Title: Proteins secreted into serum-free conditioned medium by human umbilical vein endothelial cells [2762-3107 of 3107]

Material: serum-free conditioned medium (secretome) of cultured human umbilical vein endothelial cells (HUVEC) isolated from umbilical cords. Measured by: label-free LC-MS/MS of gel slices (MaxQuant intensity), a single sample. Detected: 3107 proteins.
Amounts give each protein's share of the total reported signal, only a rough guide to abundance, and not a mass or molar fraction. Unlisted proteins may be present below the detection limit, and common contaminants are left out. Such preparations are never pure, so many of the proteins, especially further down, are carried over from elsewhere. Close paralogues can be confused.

PRAF2 (PRA1 family protein 2): 1.3 ppm; TOR1AIP2 (Torsin-1A-interacting protein 2): 1.3 ppm; PTPRJ (Receptor-type tyrosine-protein phosphatase eta): 1.3 ppm; ROR1/ROR2 (Inactive tyrosine-protein kinase transmembrane receptor ROR1): 1.3 ppm; CPSF3 (Cleavage and polyadenylation specificity factor subunit 3): 1.3 ppm; F9 (Coagulation factor IX): 1.3 ppm; PPIE (Peptidyl-prolyl cis-trans isomerase E): 1.3 ppm; MLLT1 (Protein ENL): 1.3 ppm; STEEP1 (STING ER exit protein): 1.3 ppm; RALB (Ras-related protein Ral-B): 1.3 ppm; PALM (Paralemmin-1): 1.3 ppm; RAD21 (Double-strand-break repair protein rad21 homolog): 1.3 ppm; SEH1L (Nucleoporin SEH1): 1.3 ppm; ARF6 (ADP-ribosylation factor 6): 1.3 ppm; SAA4 (Serum amyloid A-4 protein): 1.3 ppm; FLYWCH2 (FLYWCH family member 2): 1.3 ppm; SNRNP70 (U1 small nuclear ribonucleoprotein 70 kDa): 1.2 ppm; HLA-E (HLA class I histocompatibility antigen, alpha chain E): 1.2 ppm; OSMR (Oncostatin-M-specific receptor subunit beta): 1.2 ppm.
KLC2 (Kinesin light chain 2): 1.2 ppm; TXNL4A (Thioredoxin-like protein 4A): 1.2 ppm; ANGPTL2 (Angiopoietin-related protein 2): 1.2 ppm; CSNK2A1/CSNK2A3 (Casein kinase II subunit alpha): 1.2 ppm; HDHD3 (Haloacid dehalogenase-like hydrolase domain-containing protein 3): 1.2 ppm; TMF1 (TATA element modulatory factor): 1.2 ppm; INTS13 (Integrator complex subunit 13): 1.2 ppm; ATPAF2 (ATP synthase mitochondrial F1 complex assembly factor 2): 1.2 ppm; RAB11FIP5 (Rab11 family-interacting protein 5): 1.2 ppm; RPUSD2 (Pseudouridylate synthase RPUSD2): 1.2 ppm; RPL10 (Ribosomal protein L10): 1.2 ppm; MICALL1 (MICAL-like protein 1): 1.2 ppm; RPL36 (Large ribosomal subunit protein eL36): 1.2 ppm; RUFY1 (RUN and FYVE domain-containing protein 1): 1.2 ppm; LRG1 (Leucine-rich alpha-2-glycoprotein): 1.2 ppm; MAPK3 (Mitogen-activated protein kinase 3): 1.2 ppm; PHLDB1 (Pleckstrin homology-like domain family B member 1): 1.2 ppm; HPCAL1 (Hippocalcin-like protein 1): 1.2 ppm; OGT (UDP-N-acetylglucosamine--peptide N-acetylglucosaminyltransferase 110 kDa subunit): 1.2 ppm.
NUP214 (Nuclear pore complex protein Nup214): 1.2 ppm; LBP (Lipopolysaccharide-binding protein): 1.2 ppm; WDR41 (WD repeat domain 41): 1.2 ppm; MRFAP1 (MORF4 family-associated protein 1): 1.2 ppm; ARL1 (ADP-ribosylation factor-like protein 1): 1.2 ppm; APBB2 (Amyloid beta precursor protein binding family B member 2): 1.2 ppm; RGPD3/RGPD4/RGPD1/… (RanBP2-like and GRIP domain-containing protein 3): 1.2 ppm; KHDRBS3 (KH domain-containing, RNA-binding, signal transduction-associated protein 3): 1.2 ppm; IBA57 (Iron-sulfur cluster assembly factor IBA57, mitochondrial): 1.2 ppm; ARMC8 (Armadillo repeat-containing protein 8): 1.1 ppm; RAB18 (Ras-related protein Rab-18): 1.1 ppm; SMC4 (Structural maintenance of chromosomes protein 4): 1.1 ppm; RPL38 (Large ribosomal subunit protein eL38): 1.1 ppm; HMGCL (Hydroxymethylglutaryl-CoA lyase, mitochondrial): 1.1 ppm; SPAG7 (Sperm-associated antigen 7): 1.1 ppm; RPS6KA3 (Ribosomal protein S6 kinase alpha-3): 1.1 ppm; TTC9C (Tetratricopeptide repeat protein 9C): 1.1 ppm; GID8 (Glucose-induced degradation protein 8 homolog): 1.1 ppm; BRIX1 (Ribosome biogenesis protein BRX1 homolog): 1.1 ppm.
CSNK1D/CSNK1E (Casein kinase I isoform delta): 1.1 ppm; ACSL4 (Long-chain-fatty-acid--CoA ligase 4): 1.1 ppm; STX18 (Syntaxin-18): 1.1 ppm; NFYC (Nuclear transcription factor Y subunit gamma): 1.1 ppm; ASH2L (Set1/Ash2 histone methyltransferase complex subunit ASH2): 1.1 ppm; SLC7A5 (Large neutral amino acids transporter small subunit 1): 1.1 ppm; P3H3 (Prolyl 3-hydroxylase 3): 1.1 ppm; SLC25A6 (ADP/ATP translocase 3): 1.1 ppm; RAB9A (Ras-related protein Rab-9A): 1.1 ppm; MRPL46 (Large ribosomal subunit protein mL46): 1.1 ppm; SUPV3L1 (ATP-dependent RNA helicase SUPV3L1, mitochondrial): 1.1 ppm; CAVIN3 (Caveolae-associated protein 3): 1.1 ppm; RAB4B (Ras-related protein Rab-4B): 1.1 ppm; PBK (Lymphokine-activated killer T-cell-originated protein kinase): 1.1 ppm; CCL18 (C-C motif chemokine 18): 1.1 ppm; ASMTL (Probable bifunctional dTTP/UTP pyrophosphatase/methyltransferase protein): 1.1 ppm; EGLN1 (Egl nine homolog 1): 1.1 ppm; WASH3P/WASH2P/WASH6P/… (Putative WAS protein family homolog 3): 1.1 ppm; SPART (Spartin): 1.1 ppm.
ATP5PD (ATP synthase peripheral stalk subunit d, mitochondrial): 1 ppm; ASPSCR1 (Tether containing UBX domain for GLUT4): 1 ppm; ZC3H7B (Zinc finger CCCH domain-containing protein 7B): 1 ppm; DCUN1D5 (DCN1-like protein 5): 1 ppm; CDKN1A (Cyclin-dependent kinase inhibitor 1): 1 ppm; UBL5 (Ubiquitin-like protein 5): 1 ppm; LSM6 (U6 snRNA-associated Sm-like protein LSm6): 1 ppm; NOL4L/NOL4 (Nucleolar protein 4-like): 1 ppm; BLOC1S1 (Biogenesis of lysosome-related organelles complex 1 subunit 1): 1 ppm; LSM4 (U6 snRNA-associated Sm-like protein LSm4): 1 ppm; EXOC4 (Exocyst complex component 4): 1 ppm; FAM136A (Protein FAM136A): 1 ppm; BYSL (Bystin): 1 ppm; ADAMTS4 (A disintegrin and metalloproteinase with thrombospondin motifs 4): 1 ppm; IFI35 (Interferon-induced 35 kDa protein): 0.99 ppm; FDXR (NADPH:adrenodoxin oxidoreductase, mitochondrial): 0.99 ppm; TTC19 (Tetratricopeptide repeat protein 19, mitochondrial): 0.99 ppm; RAB3B (Ras-related protein Rab-3B): 0.98 ppm; LGALS8 (Galectin-8): 0.98 ppm.
EXOSC5 (Exosome complex component RRP46): 0.98 ppm; SPC24 (Kinetochore protein Spc24): 0.97 ppm; SCARB2 (Lysosome membrane protein 2): 0.97 ppm; STAT6 (Signal transducer and activator of transcription 6): 0.96 ppm; CPD (Carboxypeptidase D): 0.96 ppm; YIPF5 (Protein YIPF5): 0.96 ppm; TRIM3/TRIM2 (Tripartite motif-containing protein 3): 0.96 ppm; TRIP6 (Thyroid receptor-interacting protein 6): 0.96 ppm; CDKN2AIP (CDKN2A-interacting protein): 0.95 ppm; CTNNBL1 (Beta-catenin-like protein 1): 0.95 ppm; STK39 (STE20/SPS1-related proline-alanine-rich protein kinase): 0.95 ppm; LARP4 (La-related protein 4): 0.95 ppm; ARFIP2 (Arfaptin-2): 0.95 ppm; INPPL1 (Phosphatidylinositol 3,4,5-trisphosphate 5-phosphatase 2): 0.94 ppm; MTA2 (Metastasis-associated protein MTA2): 0.93 ppm; GNE (Bifunctional UDP-N-acetylglucosamine 2-epimerase/N-acetylmannosamine kinase): 0.93 ppm; FKBP14 (Peptidyl-prolyl cis-trans isomerase FKBP14): 0.93 ppm; UBE2C (Ubiquitin-conjugating enzyme E2 C): 0.93 ppm; SSR4 (Translocon-associated protein subunit delta): 0.93 ppm.
ZFAND1 (AN1-type zinc finger protein 1): 0.93 ppm; TMEM109 (Voltage-gated monoatomic cation channel TMEM109): 0.92 ppm; ZNF706 (Zinc finger protein 706): 0.92 ppm; CFP (Properdin): 0.92 ppm; CDK4 (Cyclin-dependent kinase 4): 0.92 ppm; PXDC1 (PX domain-containing protein 1): 0.92 ppm; ANAPC4 (Anaphase-promoting complex subunit 4): 0.91 ppm; IGHD (Immunoglobulin heavy constant delta): 0.91 ppm; MCCC2 (Methylcrotonoyl-CoA carboxylase beta chain, mitochondrial): 0.91 ppm; TRMT6 (tRNA (adenine(58)-N(1))-methyltransferase non-catalytic subunit TRM6): 0.9 ppm; RBPMS (RNA-binding protein with multiple splicing): 0.9 ppm; AGT (Angiotensinogen): 0.9 ppm; RBM10 (RNA-binding protein 10): 0.9 ppm; FUBP3 (Far upstream element-binding protein 3): 0.89 ppm; TMED2 (Transmembrane emp24 domain-containing protein 2): 0.89 ppm; WASF3 (Actin-binding protein WASF3): 0.89 ppm; EIF4E2 (Eukaryotic translation initiation factor 4E type 2): 0.89 ppm; THOC6 (THO complex subunit 6): 0.88 ppm; AKT3 (RAC-gamma serine/threonine-protein kinase): 0.88 ppm.
GSTZ1 (Maleylacetoacetate isomerase): 0.87 ppm; OGDH (2-oxoglutarate dehydrogenase complex component E1): 0.87 ppm; MOGS (Mannosyl-oligosaccharide glucosidase): 0.87 ppm; TRADD (Tumor necrosis factor receptor type 1-associated DEATH domain protein): 0.86 ppm; UCN (Urocortin): 0.86 ppm; PYCR3 (Pyrroline-5-carboxylate reductase 3): 0.86 ppm; DNAJC1 (DnaJ homolog subfamily C member 1): 0.85 ppm; NUP85 (Nuclear pore complex protein Nup85): 0.84 ppm; MPP1 (55 kDa erythrocyte membrane protein): 0.84 ppm; MAP1A (Microtubule-associated protein 1A): 0.84 ppm; RAB2B (Ras-related protein Rab-2B): 0.84 ppm; STAG1 (Cohesin subunit SA-1): 0.83 ppm; EVI5 (Ecotropic viral integration site 5 protein homolog): 0.83 ppm; SPRYD7 (SPRY domain-containing protein 7): 0.83 ppm; COG3 (Conserved oligomeric Golgi complex subunit 3): 0.83 ppm; EFNA5 (Ephrin-A5): 0.83 ppm; RPAP3 (RNA polymerase II-associated protein 3): 0.83 ppm; MRPL58 (Large ribosomal subunit protein mL62): 0.82 ppm; HSD17B12 (Very-long-chain 3-oxoacyl-CoA reductase): 0.82 ppm.
RPL32 (Large ribosomal subunit protein eL32): 0.82 ppm; SMAD1 (Mothers against decapentaplegic homolog 1): 0.81 ppm; RAB12 (Ras-related protein Rab-12): 0.81 ppm; H1-10 (Histone H1.10): 0.8 ppm; KRT19 (Keratin, type I cytoskeletal 19): 0.79 ppm; SCRN3 (Secernin-3): 0.79 ppm; NCOA5 (Nuclear receptor coactivator 5): 0.79 ppm; TBK1 (Serine/threonine-protein kinase TBK1): 0.77 ppm; SEC16A (Protein transport protein Sec16A): 0.77 ppm; RPS24 (Small ribosomal subunit protein eS24): 0.77 ppm; SMARCC1 (SWI/SNF complex subunit SMARCC1): 0.76 ppm; NUP88 (Nuclear pore complex protein Nup88): 0.75 ppm; RCOR1/RCOR3 (REST corepressor 1): 0.75 ppm; PKN1 (Serine/threonine-protein kinase N1): 0.75 ppm; SMURF2 (E3 ubiquitin-protein ligase SMURF2): 0.75 ppm; HSPBP1 (Hsp70-binding protein 1): 0.75 ppm; DAD1 (Dolichyl-diphosphooligosaccharide--protein glycosyltransferase subunit DAD1): 0.74 ppm; CHERP (Calcium homeostasis endoplasmic reticulum protein): 0.74 ppm; TMOD1 (Tropomodulin-1): 0.74 ppm.
PTS (6-pyruvoyl tetrahydrobiopterin synthase): 0.73 ppm; ATP6V1F (V-type proton ATPase subunit F): 0.73 ppm; MED20 (Mediator of RNA polymerase II transcription subunit 20): 0.72 ppm; XPO4 (Exportin-4): 0.72 ppm; FAM114A1 (Protein NOXP20): 0.72 ppm; MTRES1 (Mitochondrial transcription rescue factor 1): 0.72 ppm; CTTNBP2NL (CTTNBP2 N-terminal-like protein): 0.71 ppm; SMAP2 (Stromal membrane-associated protein 2): 0.71 ppm; TBC1D15 (TBC1 domain family member 15): 0.71 ppm; WASL (Actin nucleation-promoting factor WASL): 0.71 ppm; GINS3 (DNA replication complex GINS protein PSF3): 0.7 ppm; RBM26 (RNA-binding protein 26): 0.69 ppm; CPSF4 (Cleavage and polyadenylation specificity factor subunit 4): 0.69 ppm; BCL2L13 (Bcl-2-like protein 13): 0.68 ppm; NELFE (Negative elongation factor E): 0.68 ppm; IGF2BP2 (Insulin-like growth factor 2 mRNA-binding protein 2): 0.68 ppm; VPS37A (Vacuolar protein sorting-associated protein 37A): 0.67 ppm; NOSIP (Nitric oxide synthase-interacting protein): 0.67 ppm; ARFGEF2 (Brefeldin A-inhibited guanine nucleotide-exchange protein 2): 0.67 ppm.
AQR (RNA helicase aquarius): 0.66 ppm; ADAMTS12 (A disintegrin and metalloproteinase with thrombospondin motifs 12): 0.66 ppm; SPCS2 (Signal peptidase complex subunit 2): 0.66 ppm; SAP30BP (SAP30-binding protein): 0.66 ppm; SRRM2 (Serine/arginine repetitive matrix protein 2): 0.66 ppm; RANBP9 (Ran-binding protein 9): 0.66 ppm; COMMD7 (COMM domain-containing protein 7): 0.66 ppm; DYNLT1 (Dynein light chain Tctex-type 1): 0.66 ppm; YME1L1 (ATP-dependent zinc metalloprotease YME1L1): 0.66 ppm; LRBA (Lipopolysaccharide-responsive and beige-like anchor protein): 0.66 ppm; PRPF39 (Pre-mRNA-processing factor 39): 0.65 ppm; LEO1 (RNA polymerase-associated protein LEO1): 0.65 ppm; FAF1 (FAS-associated factor 1): 0.65 ppm; B3GLCT (Beta-1,3-glucosyltransferase): 0.65 ppm; STRIP1/STRIP2 (Striatin-interacting protein 1): 0.65 ppm; RAB13 (Ras-related protein Rab-13): 0.64 ppm; ARFGEF1 (Brefeldin A-inhibited guanine nucleotide-exchange protein 1): 0.64 ppm; TMED5 (Transmembrane emp24 domain-containing protein 5): 0.64 ppm; SYNJ2 (Synaptojanin-2): 0.64 ppm.
PPP1R11 (E3 ubiquitin-protein ligase PPP1R11): 0.64 ppm; TRIP11 (Thyroid receptor-interacting protein 11): 0.63 ppm; XRN1 (5'-3' exoribonuclease 1): 0.63 ppm; YIPF4 (Protein YIPF4): 0.62 ppm; ANP32E (Acidic leucine-rich nuclear phosphoprotein 32 family member E): 0.62 ppm; PDE4DIP (Myomegalin): 0.62 ppm; NDUFV1 (NADH dehydrogenase [ubiquinone] flavoprotein 1, mitochondrial): 0.62 ppm; MKRN2 (E3 ubiquitin-protein ligase makorin-2): 0.62 ppm; C12orf57 (Protein C10): 0.62 ppm; KIF11 (Kinesin-like protein KIF11): 0.62 ppm; CMTR1 (Cap-specific mRNA (nucleoside-2'-O-)-methyltransferase 1): 0.62 ppm; GAK (Cyclin-G-associated kinase): 0.61 ppm; RTF1 (RNA polymerase-associated protein RTF1 homolog): 0.59 ppm; FKBP15 (FK506-binding protein 15): 0.59 ppm; SLC38A10 (Solute carrier family 38 member 10): 0.58 ppm; MYL6B (Myosin light chain 6B): 0.58 ppm; RPL37A (Large ribosomal subunit protein eL43): 0.57 ppm; MRPL48 (Large ribosomal subunit protein mL48): 0.57 ppm; NUP62 (Nuclear pore glycoprotein p62): 0.57 ppm.
ZMAT2 (Zinc finger matrin-type protein 2): 0.57 ppm; BCR (Breakpoint cluster region protein): 0.57 ppm; NSUN2 (RNA cytosine C(5)-methyltransferase NSUN2): 0.57 ppm; RAP1A (Ras-related protein Rap-1A): 0.56 ppm; WASHC3 (WASH complex subunit 3): 0.56 ppm; LARS2 (Leucine--tRNA ligase, mitochondrial): 0.55 ppm; VTI1A (Vesicle transport through interaction with t-SNAREs homolog 1A): 0.55 ppm; GJA1 (Gap junction alpha-1 protein): 0.55 ppm; ADGRL4 (Adhesion G protein-coupled receptor L4): 0.54 ppm; PGRMC1 (Membrane-associated progesterone receptor component 1): 0.53 ppm; FAM91A1 (Protein FAM91A1): 0.53 ppm; COASY (Bifunctional coenzyme A synthase): 0.53 ppm; VDAC3 (Non-selective voltage-gated ion channel VDAC3): 0.53 ppm; SMTN (Smoothelin): 0.52 ppm; ZRANB2 (Zinc finger Ran-binding domain-containing protein 2): 0.52 ppm; RASA1 (Ras GTPase-activating protein 1): 0.52 ppm; CSNK2B (Casein kinase II subunit beta): 0.52 ppm; CTNNAL1 (Alpha-catulin): 0.51 ppm; NEDD4 (E3 ubiquitin-protein ligase NEDD4): 0.51 ppm.
ACSL3 (Fatty acid CoA ligase Acsl3): 0.51 ppm; LRRFIP2 (Leucine-rich repeat flightless-interacting protein 2): 0.5 ppm; RWDD1 (RWD domain-containing protein 1): 0.5 ppm; DHRS4/DHRS4L1 (Dehydrogenase/reductase SDR family member 4): 0.5 ppm; OSBPL8 (Oxysterol-binding protein-related protein 8): 0.49 ppm; PPP4R1 (Serine/threonine-protein phosphatase 4 regulatory subunit 1): 0.49 ppm; ERI3 (ERI1 exoribonuclease 3): 0.49 ppm; SEC11A (Signal peptidase complex catalytic subunit SEC11A): 0.49 ppm; NCDN (Neurochondrin): 0.49 ppm; TIMM9 (Mitochondrial import inner membrane translocase subunit Tim9): 0.48 ppm; CAMSAP2 (Calmodulin-regulated spectrin-associated protein 2): 0.48 ppm; PNN (Pinin): 0.47 ppm; PRPSAP1 (Phosphoribosyl pyrophosphate synthase-associated protein 1): 0.47 ppm; SNX27 (Sorting nexin-27): 0.47 ppm; GCN1 (Stalled ribosome sensor GCN1): 0.46 ppm; CDKN2A/CDKN2B (Cyclin-dependent kinase inhibitor 2A): 0.46 ppm; TMEM30A (Cell cycle control protein 50A): 0.46 ppm; LMAN2L (VIP36-like protein): 0.46 ppm; CLIP2 (CAP-Gly domain-containing linker protein 2): 0.45 ppm.
RPRD1B (Regulation of nuclear pre-mRNA domain-containing protein 1B): 0.45 ppm; GLRX5 (Glutaredoxin-related protein 5, mitochondrial): 0.45 ppm; PLSCR3 (Phospholipid scramblase 3): 0.44 ppm; TOMM34 (Mitochondrial import receptor subunit TOM34): 0.44 ppm; CEMIP2 (Cell surface hyaluronidase CEMIP2): 0.44 ppm; SERPINA5 (Plasma serine protease inhibitor): 0.42 ppm; NEMF (Ribosome quality control complex subunit NEMF): 0.42 ppm; CD99 (CD99 antigen): 0.42 ppm; EPS15 (Epidermal growth factor receptor substrate 15): 0.41 ppm; GNA13 (Guanine nucleotide-binding protein subunit alpha-13): 0.41 ppm; SMG9 (Nonsense-mediated mRNA decay factor SMG9): 0.41 ppm; NDUFS3 (NADH dehydrogenase [ubiquinone] iron-sulfur protein 3, mitochondrial): 0.41 ppm; PANK4 (4'-phosphopantetheine phosphatase): 0.4 ppm; DDX51 (ATP-dependent RNA helicase DDX51): 0.4 ppm; CDC23 (Cell division cycle protein 23 homolog): 0.39 ppm; PDS5B (Sister chromatid cohesion protein PDS5 homolog B): 0.39 ppm; CAV2 (Caveolin-2): 0.39 ppm; HTT (Huntingtin): 0.39 ppm; ATG16L1 (Autophagy-related protein 16-1): 0.38 ppm.
CDC42BPA (Serine/threonine-protein kinase MRCK alpha): 0.38 ppm; RBM14 (RNA-binding protein 14): 0.38 ppm; MLEC (Malectin): 0.37 ppm; UNC119B (Protein unc-119 homolog B): 0.37 ppm; EMILIN1 (EMILIN-1): 0.37 ppm; NACC1 (Nucleus accumbens-associated protein 1): 0.37 ppm; INPP5D (Phosphatidylinositol 3,4,5-trisphosphate 5-phosphatase 1): 0.36 ppm; ACAP2 (Arf-GAP with coiled-coil, ANK repeat and PH domain-containing protein 2): 0.36 ppm; RPL21 (Large ribosomal subunit protein eL21): 0.36 ppm; TRMT112 (Multifunctional methyltransferase subunit TRM112-like protein): 0.36 ppm; SCAMP3 (Secretory carrier-associated membrane protein 3): 0.36 ppm; USP47 (Ubiquitin carboxyl-terminal hydrolase 47): 0.36 ppm; MRPS28 (Small ribosomal subunit protein bS1m): 0.36 ppm; COMMD6 (COMM domain-containing protein 6): 0.35 ppm; WDR6 (tRNA (34-2'-O)-methyltransferase regulator WDR6): 0.35 ppm; PTRH2 (Peptidyl-tRNA hydrolase 2, mitochondrial): 0.34 ppm; FAU (Ubiquitin-like FUBI-ribosomal protein eS30 fusion protein): 0.34 ppm; C8orf82 (UPF0598 protein C8orf82): 0.33 ppm; MMAB (Corrinoid adenosyltransferase MMAB): 0.33 ppm.
MCC (Colorectal mutant cancer protein): 0.33 ppm; MARK2 (Serine/threonine-protein kinase MARK2): 0.32 ppm; NEK9 (Serine/threonine-protein kinase Nek9): 0.32 ppm; EEFSEC (Selenocysteine-specific elongation factor): 0.32 ppm; IPO8 (Importin-8): 0.32 ppm; NUP107 (Nuclear pore complex protein Nup107): 0.32 ppm; LPXN (Leupaxin): 0.32 ppm; COG2 (Conserved oligomeric Golgi complex subunit 2): 0.3 ppm; NME4 (Nucleoside diphosphate kinase, mitochondrial): 0.3 ppm; ARMC9 (LisH domain-containing protein ARMC9): 0.3 ppm; APIP (Methylthioribulose-1-phosphate dehydratase): 0.29 ppm; COA7 (Cytochrome c oxidase assembly factor 7): 0.28 ppm; DARS2 (Aspartate--tRNA ligase, mitochondrial): 0.27 ppm; SH3GLB2 (Endophilin-B2): 0.27 ppm; NDUFAF2 (NADH dehydrogenase [ubiquinone] 1 alpha subcomplex assembly factor 2): 0.27 ppm; UCK2 (Uridine-cytidine kinase 2): 0.26 ppm; SRPRB (Signal recognition particle receptor subunit beta): 0.26 ppm; TK1 (Thymidine kinase, cytosolic): 0.26 ppm; LSM14A (Protein LSM14 homolog A): 0.26 ppm.
CCDC93 (Coiled-coil domain-containing protein 93): 0.25 ppm; RBM5 (RNA-binding protein 5): 0.25 ppm; MRPL18 (Large ribosomal subunit protein uL18m): 0.25 ppm; ATG101 (Autophagy-related protein 101): 0.25 ppm; SRP19 (Signal recognition particle 19 kDa protein): 0.24 ppm; RPL36AL/RPL36A (Ribosomal protein eL42-like): 0.23 ppm; DPM3 (Dolichol-phosphate mannosyltransferase subunit 3): 0.23 ppm; CHURC1 (Protein Churchill): 0.22 ppm; MUC16 (Mucin-16): 0.22 ppm; BRK1 (Protein BRICK1): 0.21 ppm; DYM (Dymeclin): 0.21 ppm; RBM15 (RNA-binding protein 15): 0.2 ppm; SRXN1 (Sulfiredoxin-1): 0.19 ppm; MTHFD1L (Monofunctional C1-tetrahydrofolate synthase, mitochondrial): 0.19 ppm; RNF213 (E3 ubiquitin-protein ligase RNF213): 0.18 ppm; SUN1 (SUN domain-containing protein 1): 0.17 ppm; DICER1 (Endoribonuclease Dicer): 0.16 ppm; MED15 (Mediator of RNA polymerase II transcription subunit 15): 0.16 ppm; MDN1 (Midasin): 0.15 ppm.
ZNF326 (DBIRD complex subunit ZNF326): 0.14 ppm; SNRPG/SNRPGP15 (Small nuclear ribonucleoprotein G): 0.14 ppm; SELENOO (Protein adenylyltransferase SelO, mitochondrial): 0.14 ppm; ALG5 (Dolichyl-phosphate beta-glucosyltransferase): 0.057 ppm.